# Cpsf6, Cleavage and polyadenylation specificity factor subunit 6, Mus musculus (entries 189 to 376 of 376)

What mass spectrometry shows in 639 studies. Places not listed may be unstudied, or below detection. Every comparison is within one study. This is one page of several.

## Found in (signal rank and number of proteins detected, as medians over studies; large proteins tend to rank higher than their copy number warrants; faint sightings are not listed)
* renal proximal tubule cells — #1000 of 2000 (1 study)
* left atrium — #1700 of 5300 (2 studies, 1600 to 1700)
* iKras PDAC cells — #1600 of 5100 (1 study)
* Paneth cells (Mus musculus with Salmonella enterica) — #1600 of 4600 (1 study)
* cultured microglia — #2000 of 7000 (1 study)
* Paneth cells — #1600 of 4600 (1 study)
* mesangial cells — #1400 of 3500 (1 study)
* reprogrammed hepatocytes — #1500 of 3800 (1 study)
* right atrium — #1800 of 5500 (2 studies, 1700 to 1900)
* astrocytes — #2000 of 6800 (2 studies, 1200 to 2700)
* right ventricle — #1800 of 4900 (3 studies, 1700 to 3000)
* N9 microglia — #2000 of 6300 (1 study)
* hypothalamus — #2000 of 6200 (6 studies, 1600 to 3700)
* cerebral cortex — #1900 of 5400 (12 studies, middle half 1500 to 2200)
* alveolar macrophages — #1600 of 4000 (1 study)
* lacrimal gland — #970 of 1500 (1 study)
* thalamus — #2400 of 8800 (1 study)
* kidney — #2000 of 5800 (19 studies, middle half 1400 to 2400)
* back skin — #1600 of 3600 (1 study)
* hippocampal neurons — #2200 of 7300 (2 studies)
* spinal cord neural stem cells — #1900 of 5400 (1 study)
* lung neutrophils — #1700 of 4000 (2 studies, 1400 to 1900)
* thoracic aorta — #2300 of 7900 (1 study)
* Y1 cells — #1500 of 3400 (1 study)
* forepaw — #1600 of 3500 (1 study)
* sciatic nerve — #2100 of 6400 (5 studies, 1800 to 3900)
* dorsal root ganglion — #2300 of 7900 (3 studies, 2200 to 3200)
* skeletal muscle — #2000 of 5600 (4 studies, 1600 to 3200)
* glomerulus — #1800 of 4200 (5 studies, 710 to 1800)
* colon epithelial cells — #1900 of 4700 (5 studies, 920 to 2800)
* epididymal white adipose tissue — #2000 of 5500 (4 studies, 1700 to 2100)
* C2C12 myotubes — #1700 of 3800 (3 studies, 1100 to 1900)
* kidney abscess (Mus musculus with Staphylococcus aureus) — #1300 of 2100 (1 study)
* brain — #2000 of 5500 (34 studies, middle half 1400 to 2800)
* primary hepatocytes — #1900 of 4900 (2 studies)
* cecum — #1800 of 4200 (1 study)
* pancreatic cancer organoids — #2000 of 5100 (1 study)
* brain endothelial cells — #1900 of 4900 (4 studies, 1600 to 2000)
* colon absorptive progenitor cells — #1100 of 1600 (1 study)
* heart left ventricle — #1900 of 4600 (4 studies, 1600 to 2000)
* lens — #1600 of 3100 (2 studies, 1400 to 1700)
* colon — #1900 of 4400 (8 studies, middle half 1600 to 1900)
* B16-F10 cells — #2400 of 7400 (1 study)
* lung tumor-derived cells — #1200 of 1800 (1 study)
* embryo — #2100 of 5400 (2 studies, 980 to 3200)
* liver — #2100 of 5200 (70 studies, middle half 1700 to 2500)
* ML-1 cells — #2400 of 7000 (1 study)
* lymph node fibroblastic reticular cells — #1500 of 2800 (1 study)
* jejunum — #2100 of 5400 (3 studies, 1600 to 3000)
* abscess interface (Mus musculus with Staphylococcus aureus) — #1400 of 2200 (1 study)
* oocytes — #2000 of 4800 (2 studies, 1800 to 2200)
* brainstem — #2100 of 5000 (2 studies, 1500 to 2600)
* liver-recruited macrophages — #2000 of 4600 (1 study)
* Hoxb8-derived macrophages — #2100 of 5100 (2 studies, 1800 to 2500)
* submandibular gland — #1800 of 3900 (1 study)
* prefrontal cortex — #2300 of 5600 (4 studies, 2100 to 3000)
* synovial fluid cells — #1700 of 3100 (1 study)
* pancreas — #2600 of 7400 (2 studies, 2600 to 2700)
* gonadal white adipocytes — #2700 of 7600 (1 study)
* adipose tissue — #2500 of 6500 (1 study)
* forebrain — #2700 of 7600 (1 study)
* hippocampus — #2200 of 4800 (26 studies, middle half 1800 to 2500)
* visceral adipose tissue — #2500 of 6300 (2 studies, 1100 to 4000)
* diaphragm — #2500 of 6100 (1 study)
* cortical astrocytes — #2600 of 6500 (1 study)
* cerebral microvessels — #1500 of 2300 (1 study)
* brown adipose tissue — #2300 of 5300 (6 studies, 1400 to 3700)
* cultured hippocampal neurons — #2100 of 4400 (1 study)
* pericytes — #2300 of 5000 (1 study)
* cortico-hippocampal neurons — #2000 of 3800 (1 study)
* striatum — #2500 of 6100 (6 studies, 840 to 4100)
* subcutaneous adipose tissue — #2600 of 6200 (2 studies, 1300 to 4000)
* peripheral nerve — #1800 of 2900 (1 study)
* bone marrow-derived dendritic cells (Mus musculus with Murine coronavirus) — #1700 of 2600 (1 study)
* tibialis anterior muscle — #1800 of 3000 (1 study)
* GT1-7 cells — #2100 of 3700 (1 study)
* circle of Willis — #2200 of 4000 (1 study)
* morula — #2300 of 4300 (2 studies, 1400 to 3100)
* heart — #2400 of 4900 (14 studies, middle half 1700 to 2800)
* frontal cortex — #2500 of 5400 (2 studies, 2500 to 2600)
* left ventricle — #2500 of 4900 (4 studies, 1700 to 3200)
* muscle — #2100 of 3500 (2 studies, 1900 to 2400)
* cortex — #2300 of 4200 (1 study)
* osteoclasts — #2200 of 3400 (1 study)
* aorta — #2600 of 4600 (2 studies, 2200 to 2900)
* mixed forebrain culture — #2200 of 3300 (1 study)
* spinal cord — #2300 of 3500 (3 studies, 1600 to 2400)
* corpus callosum — #2900 of 5100 (2 studies, 2700 to 3100)
* mini-oocytes — #3200 of 6000 (1 study)
* soleus muscle — #2900 of 5000 (3 studies, 2600 to 3100)
* intestinal crypts — #2700 of 4100 (1 study)
* gastric epithelial cells — #2900 of 4400 (1 study)
* nucleus accumbens — #3400 of 5400 (1 study)
* liver sinusoidal endothelial cells — #3800 of 6500 (1 study)
* cardiomyocytes — #3600 of 5800 (2 studies, 3500 to 3700)

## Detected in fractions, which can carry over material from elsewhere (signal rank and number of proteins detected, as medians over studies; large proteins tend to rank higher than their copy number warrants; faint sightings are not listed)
* early differentiated embryonic stem cells, chromatin — #230 of 4200 (1 study)
* embryonic stem cells, nuclear extract — #200 of 3200 (2 studies, 180 to 230)
* liver, nucleus — #210 of 2800 (1 study)
* embryonic fibroblasts, chromatin gradient fraction 5 — #97 of 570 (1 study)
* embryonic stem cells, chromatin — #260 of 3400 (6 studies, 140 to 1200)
* epiblast stem cells, chromatin — #290 of 4000 (1 study)
* iKras PDAC cells, RNA-bound proteins (OOPS interface) — #280 of 2600 (1 study)
* liver, pericentric heterochromatin — #270 of 2100 (1 study)
* embryonic fibroblasts, chromatin gradient fraction 4 — #280 of 1900 (1 study)
* embryonic stem cells, nucleus — #410 of 4200 (3 studies, 300 to 500)
* pluripotent stem cells, chromatin — #510 of 5600 (1 study)
* brain, nucleus — #390 of 3100 (1 study)
* pachytene/diplotene/diakinesis spermatocytes, chromatin — #330 of 2000 (1 study)
* retina, membranes — #490 of 4200 (1 study)
* brain endothelial cells, extracellular vesicles — #640 of 4900 (1 study)
* liver, nuclear extract — #750 of 6500 (1 study)
* leptotene/zygotene spermatocytes, chromatin — #410 of 1700 (1 study)
* stem cells, chromatin — #660 of 4300 (1 study)
* mesothelial cells, membranes — #840 of 6000 (1 study)
* bone marrow, cytoplasm — #980 of 7300 (1 study)
* frontal cortex, synaptosomes — #670 of 3000 (1 study)
* bone marrow neutrophils, neutrophil extracellular traps (Mus musculus with SFTS virus) — #800 of 4200 (1 study)
* brain, pericentric heterochromatin — #660 of 2800 (1 study)
* C2C12 cells, cytoplasm — #1000 of 6900 (1 study)
* small intestinal epithelial cells, membranes — #1000 of 6400 (1 study)
* bone marrow neutrophils, neutrophil extracellular traps — #890 of 4600 (1 study)
* induced regulatory T cells, cell surface — #640 of 2400 (1 study)
* kidney, nuclear extract — #1100 of 7200 (1 study)
* RAW264.7 cells, phagosomes — #750 of 2800 (1 study)
* MH-S cells, extracellular vesicles — #940 of 4300 (1 study)
* C2C12 cells, nucleus — #1100 of 5800 (1 study)
* hepatic stellate cells, membranes — #930 of 3900 (1 study)
* cerebral cortex, cytosol — #1400 of 8200 (1 study)
* embryonic stem cells, cytosol — #900 of 3300 (1 study)
* lung, nuclear extract — #1400 of 7400 (1 study)
* pancreas, soluble fraction — #1100 of 4000 (1 study)
* cortical neuron soma, soma — #1500 of 5800 (1 study)
* hippocampus, cytosol — #1700 of 7800 (1 study)
* bone marrow, membranes — #2100 of 8500 (1 study)
* gonadal white adipocytes, culture medium — #1900 of 6900 (1 study)

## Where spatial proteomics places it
* nucleus, non-chromatin — E14TG2a cells
* cytosol — RAW264.7 cells

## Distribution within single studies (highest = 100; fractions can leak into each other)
* thymus 100, spleen 61, lung 12
* blastocyst 100, 8-cell embryo 42, morula 37, 4-cell embryo 27, down to MII oocytes 19
* liver nucleus 100, liver pericentric heterochromatin 78, brain nucleus 50, brain pericentric heterochromatin 14
* microglia 100, BV-2 cells 19, cultured microglia 15
* bone marrow 100, spleen 99, liver 97, large intestine 87, down to skeletal muscle 34
* paw skin 100, dorsal root ganglion 33, dorsal spinal cord 14, sciatic nerve 13
* fractions of 4T1 cells: large extracellular vesicles 100, small extracellular vesicles 88, 2800 g pellet 85, blebbisomes 19, down to motile vesicles 11

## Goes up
* 8-cell embryo vs 4-cell embryo, in mouse oocytes and preimplantation embryos: 1.6x (n=3)
* trametinib plus nintedanib (3 days) vs untreated, in secreted proteins in concentrated culture supernatant of mouse 9091 pancreatic cancer cells: 13x (n=3)
* trametinib plus nintedanib (7 days) vs untreated, in secreted proteins in concentrated culture supernatant of mouse 9091 pancreatic cancer cells: 11x (n=3)
* blastocyst vs full-grown oocyte, in blastocysts from C57BL/6J female x PWK/PhJ male mice, cultured in vitro from 8-cell embryos vs full-grown oocytes of C57BL/6J female mice: 5.8x (n=2)
* diet-induced obesity (high-fat diet) vs normal chow control, in brown adipose tissue of adult male C57BL/6J mice: 1.7x (n=6)
* 4F mini-oocytes (day 21) vs in vivo fully grown oocytes, in oocyte-like cells (mini-oocytes) induced in culture from mouse embryonic stem cells vs fully grown oocytes collected from ovaries of mice: 2.5x (n=3)
* 8F mini-oocytes (day 21) vs in vivo fully grown oocytes, in oocyte-like cells (mini-oocytes) induced in culture from mouse embryonic stem cells vs fully grown oocytes collected from ovaries of mice: 2.2x (n=3)
* spared nerve injury vs sham surgery, 14 days after, in sciatic nerve of 4-week-old male mice: 1.6x (n=6)

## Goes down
* LPS + IL-4 stimulation vs naive, in primary B cells from mouse lymph nodes, activated in culture: 1.6x (n=3)
* activated vs naive, in primary B cells from mouse lymph nodes: 1.8x (n=3)
* LPS and IL-4 (24 h) vs naive, in CD19+ B cells sorted from lymph nodes of adult C57BL/6 mice: 1.5x (n=3)
* TLR9 ligand added vs none, in Rock1 knockout B cells stimulated with anti-IgM and anti-CD40, in splenic CD23+ B cells from mice, purified and stimulated in vitro: 1.3x (n=4)
* anti-CD40 + IL-4 (40 h) vs naive, in B cells purified from lymph nodes of adult C57BL/6 mice: 1.5x (n=3)
* 4 weeks vs 1 week of age, in brain of C57BL/6J mice: 1.7x (n=9)
* CD3/CD28 stimulation for 48 h vs not stimulated, Foxk1 knockout, in CD8+ T cells from wild-type mice: 1.5x (n=4)
* day 3 vs day 0 of reprogramming, CYLD-deficient, in mouse embryonic fibroblasts and early iPSC colonies during reprogramming with Yamanaka factors: 1.8x (n=3)
* day 4 neutrophils vs day 0 progenitors, control cells, in neutrophils differentiated from mouse Hoxb8 cells for 4 days vs mouse Hoxb8 cell-derived progenitors, before differentiation: 1.5x (n=3)
* 4 weeks vs 1 week of age, in kidney of C57BL/6J mice: 1.7x (n=10)
* IgE and IL-4 vs untreated, in cultured primary mouse mast cells: 1.9x (n=4)
* IL-4 and IL-33 vs untreated, in cultured primary mouse mast cells: 1.8x (n=4)
* IgE, IL-4 and IL-33 vs untreated, in cultured primary mouse mast cells: 1.8x (n=4)
* postnatal day 5 vs day 2, in oocytes isolated from mouse ovaries: 1.7x (n=6)
* postnatal day 15 vs day 10, in oocytes isolated from mouse ovaries: 3.2x (n=6)
* beta-cell Vps41 knockout vs floxed control, in pancreatic islets of female mice: 1.6x (n=3)
* IFN-γ activation vs resting, in phagosomes isolated from RAW264.7 mouse macrophages: 1.9x (n=3)
* old (20 months) vs young (3 months), in right ventricle of male C57BL/6J mice: 1.5x (n=5)

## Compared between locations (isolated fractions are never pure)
* MoVes vs small EVs, in extracellular vesicles from mouse 4T1 breast cancer cells: 7x lower (n=3)
* MoVes vs large EVs, in extracellular vesicles from mouse 4T1 breast cancer cells: 10x lower (n=3)
* isolated brain endothelial cells vs full brain tissue, in Mus musculus: 1.5x higher (n=4)
* cerebellum vs frontal cortex, in Mus musculus: 1.6x higher (n=8)
* dorsal spinal cord vs dorsal root ganglia, in Mus musculus: 2.3x lower (n=6)
* nuclear extract vs cytosolic fraction, in fractions of E14 mouse embryonic stem cells: 4.4x higher (n=2)
* RFP-positive vs reporter-negative cells, in FACS-sorted cells from mouse embryonic stem cell-derived gastruloids: 1.6x lower (n=3)
* kidney vs liver, ZT4, in Mus musculus nuclear extract: 1.7x lower (n=3)
* kidney vs liver, ZT10, in Mus musculus nuclear extract: 1.6x lower (n=3)
* lung vs liver, ZT7, in Mus musculus nuclear extract: 1.9x lower (n=3)
* nucleus vs whole cell input, in mouse neural stem cells: 1.5x higher (n=4)
* outer nuclear layer vs photoreceptor segments, in control mice, in Mus musculus: 1.9x lower (n=6)
* TIS vs parental cell lysate, in Mus musculus T-cell blasts: quantified only in CD4 T cells (n=3)
* TIS vs parental cell lysate, in Mus musculus T-cell blasts: 88x lower (n=3)
* exosomes vs parental cell lysate, in Mus musculus T-cell blasts: 6.3x lower (n=3)

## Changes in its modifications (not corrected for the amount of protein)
* S153 phosphorylation (Q6NVF9): HBSS starvation (1 h) vs fed DMEM, in ULK1-re-expressing cells, in ULK1/ULK2 double knockout mouse embryonic fibroblasts: 1.9x higher (n=5)
* S181 phosphorylation (Q6NVF9): pilocarpine-induced status epilepticus vs mock treatment, both 4 h after, diazepam given to both, in hippocampus of adult male C57BL/6N mice: 1.6x higher (n=4)
* T407 phosphorylation (Q6NVF9): pilocarpine-induced status epilepticus vs mock treatment, both 4 h after, diazepam given to both, in hippocampus of adult male C57BL/6N mice: 1.3x higher (n=4)